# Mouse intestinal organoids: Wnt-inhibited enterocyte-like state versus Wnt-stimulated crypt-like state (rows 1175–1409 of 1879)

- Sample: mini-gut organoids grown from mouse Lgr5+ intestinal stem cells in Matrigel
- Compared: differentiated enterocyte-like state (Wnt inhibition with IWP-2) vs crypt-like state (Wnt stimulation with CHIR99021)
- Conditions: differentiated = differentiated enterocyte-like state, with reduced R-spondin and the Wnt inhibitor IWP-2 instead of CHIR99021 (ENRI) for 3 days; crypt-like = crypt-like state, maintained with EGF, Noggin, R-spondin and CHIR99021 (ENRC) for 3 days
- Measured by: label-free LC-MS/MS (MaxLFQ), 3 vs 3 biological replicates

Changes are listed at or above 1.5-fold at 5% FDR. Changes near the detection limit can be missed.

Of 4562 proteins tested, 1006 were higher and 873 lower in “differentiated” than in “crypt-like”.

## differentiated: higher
gene	accession	name	fold change	q
Rab9a	Q9R0M6	Ras-related protein Rab-9A	2.1-fold	4e-06
Ndufb1	P0DN34	NADH dehydrogenase [ubiquinone] 1 beta subcomplex subunit 1	2.1-fold	4e-06
Aldh2	P47738	Aldehyde dehydrogenase, mitochondrial	2.1-fold	8e-08
Napg	Q9CWZ7	Gamma-soluble NSF attachment protein	2.1-fold	0.0003
Dhrs3	O88876	Short-chain dehydrogenase/reductase 3	2.1-fold	8e-06
Mapk13	Q9Z1B7	Mitogen-activated protein kinase 13	2.1-fold	2e-06
As3mt	Q91WU5	Arsenite methyltransferase	2.1-fold	2e-06
Sema4g	Q9WUH7	Semaphorin-4G	2.1-fold	0.0002
Vwa8	Q8CC88	von Willebrand factor A domain-containing protein 8	2.1-fold	8e-08
Ap2a2	P17427	AP-2 complex subunit alpha-2	2.1-fold	2e-07
Pex5	O09012	Peroxisomal targeting signal 1 receptor	2.1-fold	0.0008
Mdh1	P14152	Malate dehydrogenase, cytoplasmic	2.1-fold	9e-08
Hint3	Q9CPS6	Adenosine 5'-monophosphoramidase HINT3	2.1-fold	7e-05
Qdpr	Q8BVI4	Dihydropteridine reductase	2.1-fold	5e-07
Mgat4a	Q812G0	Alpha-1,3-mannosyl-glycoprotein 4-beta-N-acetylglucosaminyltransferase A	2.1-fold	1e-05
Chdh	Q8BJ64	Choline dehydrogenase, mitochondrial	2.1-fold	9e-08
Gstt3	Q99L20	Glutathione S-transferase theta-3	2.1-fold	7e-07
Ap1g2	O88512	AP-1 complex subunit gamma-like 2	2.1-fold	2e-06
Psme2	P97372	Proteasome activator complex subunit 2	2-fold	1e-07
Npepl1	Q6NSR8	Probable aminopeptidase NPEPL1	2-fold	8e-06
Vti1b	O88384	Vesicle transport through interaction with t-SNAREs homolog 1B	2-fold	3e-06
Bphl	Q8R164	Serine hydrolase BPHL	2-fold	5e-07
Prxl2a	Q9CYH2	Peroxiredoxin-like 2A	2-fold	9e-08
Pgrmc1	O55022	Membrane-associated progesterone receptor component 1	2-fold	3e-07
Acss2	Q9QXG4	Acetyl-coenzyme A synthetase, cytoplasmic	2-fold	1e-07
Rabgap1l	A6H6A9	Rab GTPase-activating protein 1-like	2-fold	0.002
Nags	Q8R4H7	N-acetylglutamate synthase, mitochondrial	2-fold	0.0004
Triobp	Q99KW3	TRIO and F-actin-binding protein	2-fold	0.0004
Man1a1	P45700	Mannosyl-oligosaccharide 1,2-alpha-mannosidase IA	2-fold	9e-06
Irf6	P97431	Interferon regulatory factor 6	2-fold	0.0003
Irak4	Q8R4K2	Interleukin-1 receptor-associated kinase 4	2-fold	1e-05
Gltp	Q9JL62	Glycolipid transfer protein	2-fold	0.0002
Cyp4f3	Q99N16	Cytochrome P450 4F3	2-fold	0.0004
Mettl26	Q9DCS2	Methyltransferase-like 26	2-fold	1e-07
Heph	Q9Z0Z4	Hephaestin	2-fold	2e-05
Atp1a1	Q8VDN2	Sodium/potassium-transporting ATPase subunit alpha-1	2-fold	1e-07
Vps4a	Q8VEJ9	Vacuolar protein sorting-associated protein 4A	2-fold	0.0001
Hint2	Q9D0S9	Adenosine 5'-monophosphoramidase HINT2	2-fold	2e-05
Sfxn3	Q91V61	Sideroflexin-3	2-fold	0.0002
Mdp1	Q9D967	Magnesium-dependent phosphatase 1	2-fold	8e-06
Ddi2	A2ADY9	Protein DDI1 homolog 2	2-fold	1e-05
Tmed4	Q8R1V4	Transmembrane emp24 domain-containing protein 4	2-fold	8e-06
Me2	Q99KE1	NAD-dependent malic enzyme, mitochondrial	2-fold	2e-07
Coq7	P97478	NADPH-dependent 3-demethoxyubiquinone 3-hydroxylase, mitochondrial	2-fold	5e-06
Osbp	Q3B7Z2	Oxysterol-binding protein 1	2-fold	3e-06
Ephx1	Q9D379	Epoxide hydrolase 1	2-fold	1e-07
Pepd	Q11136	Xaa-Pro dipeptidase	2-fold	2e-07
Mpi	Q924M7	Mannose-6-phosphate isomerase	2-fold	2e-05
Clps	Q9CQC2	Colipase	2-fold	0.0003
Gmds	Q8K0C9	GDP-mannose 4,6 dehydratase	2-fold	1e-07
Dnpep	Q9Z2W0	Aspartyl aminopeptidase	2-fold	1e-06
Nt5c	Q9JM14	5'(3')-deoxyribonucleotidase, cytosolic type	2-fold	4e-06
Ggh	Q9Z0L8	Gamma-glutamyl hydrolase	2-fold	1e-06
Elmo3	Q8BYZ7	Engulfment and cell motility protein 3	2-fold	0.006
Spr	Q64105	Sepiapterin reductase	2-fold	3e-07
Lhpp	Q9D7I5	Phospholysine phosphohistidine inorganic pyrophosphate phosphatase	2-fold	0.03
Map2k2	Q63932	Dual specificity mitogen-activated protein kinase kinase 2	2-fold	7e-06
Gmppa	Q922H4	Mannose-1-phosphate guanylyltransferase regulatory subunit alpha	2-fold	1e-06
Acp3	Q8CE08	Prostatic acid phosphatase	2-fold	0.0006
Me1	P06801	NADP-dependent malic enzyme	2-fold	2e-06
Apeh	Q8R146	Acylamino-acid-releasing enzyme	2-fold	2e-06
Pcsk1	P63239	Neuroendocrine convertase 1	2-fold	0.0005
Tgoln1/Tgoln2	Q62313	Trans-Golgi network integral membrane protein 1	2-fold	0.0002
Mmaa	Q8C7H1	Methylmalonic aciduria type A homolog, mitochondrial	2-fold	4e-05
Cnnm4	Q69ZF7	Metal transporter CNNM4	2-fold	5e-05
Aco1	P28271	Cytoplasmic aconitate hydratase	2-fold	1e-07
Sfxn1	Q99JR1	Sideroflexin-1	2-fold	1e-07
Map3k2	Q61083	Mitogen-activated protein kinase kinase kinase 2	2-fold	0.0002
Pnp	P23492	Purine nucleoside phosphorylase	2-fold	1e-07
Fhit	O89106	Bis(5'-adenosyl)-triphosphatase	1.9-fold	0.0001
Amdhd2	Q8JZV7	N-acetylglucosamine-6-phosphate deacetylase	1.9-fold	0.01
Atp2b1	G5E829	Plasma membrane calcium-transporting ATPase 1	1.9-fold	2e-07
Vrk3	Q8K3G5	Serine/threonine-protein kinase VRK3	1.9-fold	7e-06
Tmem59	Q9QY73	Transmembrane protein 59	1.9-fold	5e-05
Gsk3a	Q2NL51	Glycogen synthase kinase-3 alpha	1.9-fold	7e-05
Aldh1b1	Q9CZS1	Aldehyde dehydrogenase X, mitochondrial	1.9-fold	1e-07
Prrc1	Q3UPH1	Protein PRRC1	1.9-fold	1e-05
Uso1	Q9Z1Z0	General vesicular transport factor p115	1.9-fold	1e-07
Uqcrfs1	Q9CR68	Cytochrome b-c1 complex subunit Rieske, mitochondrial	1.9-fold	2e-07
Adh5	P28474	Alcohol dehydrogenase class-3	1.9-fold	1e-06
Xpnpep1	Q6P1B1	Xaa-Pro aminopeptidase 1	1.9-fold	1e-05
Acot13	Q9CQR4	Acyl-coenzyme A thioesterase 13	1.9-fold	2e-05
Gpi	P06745	Glucose-6-phosphate isomerase	1.9-fold	2e-07
Stx3	Q64704	Syntaxin-3	1.9-fold	5e-05
Cyb5b	Q9CQX2	Cytochrome b5 type B	1.9-fold	7e-06
Pafah2	Q8VDG7	Platelet-activating factor acetylhydrolase 2, cytoplasmic	1.9-fold	0.0002
Selenof	Q9ERR7	Selenoprotein F	1.9-fold	0.009
Nhsl3	A2A7S8	NHS-like protein 3	1.9-fold	2e-05
Tmem19	Q91W52	Transmembrane protein 19	1.9-fold	3e-05
Mapk3	Q63844	Mitogen-activated protein kinase 3	1.9-fold	2e-07
Cant1	Q8VCF1	Soluble calcium-activated nucleotidase 1	1.9-fold	5e-06
Siae	P70665	Sialate O-acetylesterase	1.9-fold	0.0002
Ppme1	Q8BVQ5	Protein phosphatase methylesterase 1	1.9-fold	1e-05
Lancl1	O89112	Glutathione S-transferase LANCL1	1.9-fold	0.0007
Smdt1	Q9DB10	Essential MCU regulator, mitochondrial	1.9-fold	0.0001
Rab27a	Q9ERI2	Ras-related protein Rab-27A	1.9-fold	0.0005
Prom1	O54990	Prominin-1	1.9-fold	1e-06
Chp1	P61022	Calcineurin B homologous protein 1	1.9-fold	1e-06
Muc4	Q8JZM8	Mucin-4	1.9-fold	0.0001
B2m	P01887	Beta-2-microglobulin	1.9-fold	8e-05
Phf10	Q9D8M7	PHD finger protein 10	1.9-fold	0.008
Pi4k2b	Q8CBQ5	Phosphatidylinositol 4-kinase type 2-beta	1.9-fold	5e-05
Ptgr1	Q91YR9	Prostaglandin reductase 1	1.9-fold	2e-07
Ndufs4	Q9CXZ1	NADH dehydrogenase [ubiquinone] iron-sulfur protein 4, mitochondrial	1.9-fold	0.0001
Atg3	Q9CPX6	Ubiquitin-like-conjugating enzyme ATG3	1.9-fold	0.0004
Man2b2	O54782	Epididymis-specific alpha-mannosidase	1.9-fold	0.0006
Atp1b1	P14094	Sodium/potassium-transporting ATPase subunit beta-1	1.9-fold	2e-07
Lclat1	Q3UN02	Lysocardiolipin acyltransferase 1	1.9-fold	1e-05
Echdc1	Q9D9V3	Ethylmalonyl-CoA decarboxylase	1.9-fold	1e-05
Arrdc1	Q99KN1	Arrestin domain-containing protein 1	1.9-fold	0.0001
Ndrg3	Q9QYF9	Protein NDRG3	1.9-fold	3e-06
Nudt19	P11930	Acyl-coenzyme A diphosphatase NUDT19	1.9-fold	0.0001
Mterf2	Q8BKY8	Transcription termination factor 2, mitochondrial	1.9-fold	0.0002
Rnf128	Q9D304	E3 ubiquitin-protein ligase RNF128	1.9-fold	0.0002
Sdhb	Q9CQA3	Succinate dehydrogenase [ubiquinone] iron-sulfur subunit, mitochondrial	1.9-fold	2e-07
Acp6	Q8BP40	Lysophosphatidic acid phosphatase type 6	1.8-fold	2e-06
Gripap1	Q8VD04	GRIP1-associated protein 1	1.8-fold	0.0006
Uqcrb	Q9D855	Cytochrome b-c1 complex subunit 7	1.8-fold	2e-07

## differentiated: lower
gene name	protein id	protein name	fold change	q
Znf148	Q61624	Zinc finger protein 148	1.8-fold	0.001
Reps1	O54916	RalBP1-associated Eps domain-containing protein 1	1.8-fold	0.0001
Chtop	Q9CY57	Chromatin target of PRMT1 protein	1.8-fold	6e-06
Top1	Q04750	DNA topoisomerase 1	1.8-fold	4e-07
Rpp38	Q80UU2	Ribonuclease P protein subunit p38	1.8-fold	0.003
Polr1g	Q76KJ5	DNA-directed RNA polymerase I subunit RPA34	1.8-fold	0.004
Mpp7	Q8BVD5	MAGUK p55 subfamily member 7	1.8-fold	0.0002
Qsox2	Q3TMX7	Sulfhydryl oxidase 2	1.8-fold	0.0003
Terf2	O35144	Telomeric repeat-binding factor 2	1.8-fold	0.0002
S100a11	P50543	Protein S100-A11	1.8-fold	0.0001
Paox	Q8C0L6	Peroxisomal N(1)-acetyl-spermine/spermidine oxidase	1.8-fold	5e-06
Dnajc9	Q91WN1	DnaJ homolog subfamily C member 9	1.8-fold	0.0001
Bcap29	Q61334	B-cell receptor-associated protein 29	1.7-fold	7e-05
Mfsd1	Q9DC37	Lysosomal dipeptide transporter MFSD1	1.7-fold	0.0009
Ncbp2	Q9CQ49	Nuclear cap-binding protein subunit 2	1.7-fold	3e-05
Rpa3	Q9CQ71	Replication protein A 14 kDa subunit	1.7-fold	0.003
Kcnk1	O08581	Potassium channel subfamily K member 1	1.7-fold	0.02
Srrm2	Q8BTI8	Serine/arginine repetitive matrix protein 2	1.7-fold	4e-07
Fpgs	P48760	Folylpolyglutamate synthase, mitochondrial	1.7-fold	0.009
Tor1aip1	Q921T2	Torsin-1A-interacting protein 1	1.7-fold	6e-06
Cdc40	Q9DC48	Pre-mRNA-processing factor 17	1.7-fold	0.005
Rpa2	Q62193	Replication protein A 32 kDa subunit	1.7-fold	7e-05
Rpp30	O88796	Ribonuclease P protein subunit p30	1.7-fold	0.004
Fxr2	Q9WVR4	RNA-binding protein FXR2	1.7-fold	0.0001
Ccnt1	Q9QWV9	Cyclin-T1	1.7-fold	0.0004
Osbpl8	B9EJ86	Oxysterol-binding protein-related protein 8	1.7-fold	0.001
Spag7	Q7TNE3	Sperm-associated antigen 7	1.7-fold	0.0008
Aaas	P58742	Aladin	1.7-fold	2e-05
Ppp2r1b	Q7TNP2	Serine/threonine-protein phosphatase 2A 65 kDa regulatory subunit A beta isoform	1.7-fold	0.0002
Ints1	Q6P4S8	Integrator complex subunit 1	1.7-fold	0.002
Fxr1	Q61584	RNA-binding protein FXR1	1.7-fold	2e-06
Poglut2	Q9JHP7	Protein O-glucosyltransferase 2	1.7-fold	0.002
Cnot2	Q8C5L3	CCR4-NOT transcription complex subunit 2	1.7-fold	0.0002
Kdm2a	P59997	Lysine-specific demethylase 2A	1.7-fold	0.0006
Smarca4	Q3TKT4	SWI/SNF-related matrix-associated actin-dependent regulator of chromatin subfamily A member 4	1.7-fold	1e-06
Anxa3	O35639	Annexin A3	1.7-fold	6e-07
Galnt3	P70419	Polypeptide N-acetylgalactosaminyltransferase 3	1.7-fold	0.0002
Ercc6l	Q8BHK9	DNA excision repair protein ERCC-6-like	1.7-fold	0.0005
Srsf7	Q8BL97	Serine/arginine-rich splicing factor 7	1.7-fold	5e-07
Gpx2	Q9JHC0	Glutathione peroxidase 2	1.7-fold	2e-06
Prpf31	Q8CCF0	U4/U6 small nuclear ribonucleoprotein Prp31	1.7-fold	1e-05
Fus	P56959	RNA-binding protein FUS	1.7-fold	5e-07
Snu13	Q9D0T1	NHP2-like protein 1	1.7-fold	1e-05
Ppp4r2	Q0VGB7	Serine/threonine-protein phosphatase 4 regulatory subunit 2	1.7-fold	0.0002
Phf14	Q9D4H9	PHD finger protein 14	1.7-fold	0.006
Stn1	Q8K2X3	CST complex subunit STN1	1.7-fold	0.0009
Exosc1	Q9DAA6	Exosome complex component CSL4	1.7-fold	0.0003
Pawr	Q925B0	PRKC apoptosis WT1 regulator protein	1.7-fold	5e-05
Esyt1	Q3U7R1	Extended synaptotagmin-1	1.7-fold	0.0002
Toe1	Q9D2E2	Target of EGR1 protein 1	1.7-fold	0.0007
Nmt2	O70311	Glycylpeptide N-tetradecanoyltransferase 2	1.7-fold	0.01
Larp4	Q8BWW4	La-related protein 4	1.7-fold	5e-06
Bclaf1	Q8K019	Bcl-2-associated transcription factor 1	1.7-fold	1e-05
Brd2	Q7JJ13	Bromodomain-containing protein 2	1.7-fold	0.0002
Mre11	Q61216	Double-strand break repair protein MRE11	1.7-fold	8e-05
Tfip11	Q9ERA6	Tuftelin-interacting protein 11	1.7-fold	0.0002
Gtf3c4	Q8BMQ2	General transcription factor 3C polypeptide 4	1.7-fold	0.0005
Tmsb4x	P20065	Thymosin beta-4	1.7-fold	0.005
Sf3a2	Q62203	Splicing factor 3A subunit 2	1.7-fold	8e-06
Akap8	Q9DBR0	A-kinase anchor protein 8	1.7-fold	1e-05
Q91Z58	Q91Z58	Uncharacterized protein C6orf132 homolog	1.7-fold	0.002
Il1rn	P25085	Interleukin-1 receptor antagonist protein	1.7-fold	0.001
Mbp	P04370	Myelin basic protein	1.7-fold	0.008
Srsf3	P84104	Serine/arginine-rich splicing factor 3	1.7-fold	5e-07
Ctsd	P18242	Cathepsin D	1.7-fold	3e-06
Psat1	Q99K85	Phosphoserine aminotransferase	1.7-fold	6e-07
Noa1	Q9JJG9	Nitric oxide-associated protein 1	1.7-fold	0.0004
Npc2	Q9Z0J0	NPC intracellular cholesterol transporter 2	1.7-fold	0.005
Sumo2	P61957	Small ubiquitin-related modifier 2	1.7-fold	4e-05
Ppil4	Q9CXG3	Peptidyl-prolyl cis-trans isomerase-like 4	1.7-fold	0.002
Sympk	Q80X82	Symplekin	1.7-fold	2e-05
Bud23	Q9CY21	18S rRNA (guanine-N(7))-methyltransferase	1.7-fold	0.02
Twf2	Q9Z0P5	Twinfilin-2	1.7-fold	0.0009
Cdc37	Q61081	Hsp90 co-chaperone Cdc37	1.7-fold	2e-06
Rpp25l	Q99JH1	Ribonuclease P protein subunit p25-like protein	1.7-fold	0.001
Zc3h11a	Q6NZF1	Zinc finger CCCH domain-containing protein 11A	1.7-fold	2e-05
Mthfd1l	Q3V3R1	Monofunctional C1-tetrahydrofolate synthase, mitochondrial	1.7-fold	6e-07
Dcakd	Q8BHC4	Dephospho-CoA kinase domain-containing protein	1.7-fold	1e-05
Wdr18	Q4VBE8	WD repeat-containing protein 18	1.7-fold	5e-06
Atp1b3	P97370	Sodium/potassium-transporting ATPase subunit beta-3	1.7-fold	7e-05
Fastkd5	Q7TMV3	FAST kinase domain-containing protein 5, mitochondrial	1.7-fold	0.002
Rreb1	Q3UH06	Ras-responsive element-binding protein 1	1.7-fold	0.003
Nup88	Q8CEC0	Nuclear pore complex protein Nup88	1.7-fold	9e-05
Ddx39a	Q8VDW0	ATP-dependent RNA helicase DDX39A	1.7-fold	3e-05
Nup85	Q8R480	Nuclear pore complex protein Nup85	1.7-fold	0.0002
Snrpf	P62307	Small nuclear ribonucleoprotein F	1.7-fold	0.0002
Srp14	P16254	Signal recognition particle 14 kDa protein	1.7-fold	0.05
Atrx	Q61687	Transcriptional regulator ATRX	1.7-fold	0.001
Gng5	Q80SZ7	Guanine nucleotide-binding protein G(I)/G(S)/G(O) subunit gamma-5	1.7-fold	2e-05
Stk38l	Q7TSE6	Serine/threonine-protein kinase 38-like	1.7-fold	0.008
Tma7	Q8K003	Translation machinery-associated protein 7	1.7-fold	9e-05
Nxf1	Q99JX7	Nuclear RNA export factor 1	1.7-fold	3e-06
Riox1	Q9JJF3	Ribosomal oxygenase 1	1.7-fold	9e-05
Cox6a1	P43024	Cytochrome c oxidase subunit 6A1, mitochondrial	1.7-fold	0.01
Hnrnpa3	Q8BG05	Heterogeneous nuclear ribonucleoprotein A3	1.7-fold	6e-07
Armc10	Q9D0L7	Armadillo repeat-containing protein 10	1.7-fold	0.0001
Dcp1a	Q91YD3	mRNA-decapping enzyme 1A	1.7-fold	0.0009
Polr1a	O35134	DNA-directed RNA polymerase I subunit RPA1	1.6-fold	0.0009
Ssrp1	Q08943	FACT complex subunit SSRP1	1.6-fold	9e-06
Ddx17	Q501J6	Probable ATP-dependent RNA helicase DDX17	1.6-fold	7e-07
Mta2	Q9R190	Metastasis-associated protein MTA2	1.6-fold	1e-06
Edf1	Q9JMG1	Endothelial differentiation-related factor 1	1.6-fold	1e-05
Bzw2	Q91VK1	eIF5-mimic protein 1	1.6-fold	4e-06
Myo1c	Q9WTI7	Unconventional myosin-Ic	1.6-fold	3e-06
Cdc23	Q8BGZ4	Cell division cycle protein 23 homolog	1.6-fold	0.0002
Gnpat	P98192	Dihydroxyacetone phosphate acyltransferase	1.6-fold	0.0006
Luc7l	Q9CYI4	Putative RNA-binding protein Luc7-like 1	1.6-fold	0.0007
Xrcc5	P27641	X-ray repair cross-complementing protein 5	1.6-fold	3e-05
Pus7	Q91VU7	Pseudouridylate synthase 7 homolog	1.6-fold	5e-05
Txlna	Q6PAM1	Alpha-taxilin	1.6-fold	7e-05
Csde1	Q91W50	Cold shock domain-containing protein E1	1.6-fold	8e-07
Prmt3	Q922H1	Protein arginine N-methyltransferase 3	1.6-fold	0.001
Zc3h14	Q8BJ05	Zinc finger CCCH domain-containing protein 14	1.6-fold	4e-05
Elp2	Q91WG4	Elongator complex protein 2	1.6-fold	0.0001
Tial1	P70318	Nucleolysin TIAR	1.6-fold	0.0001
Sugp1	Q8CH02	SURP and G-patch domain-containing protein 1	1.6-fold	0.001
Acsm3	Q3UNX5	Acyl-coenzyme A synthetase ACSM3, mitochondrial	1.6-fold	7e-05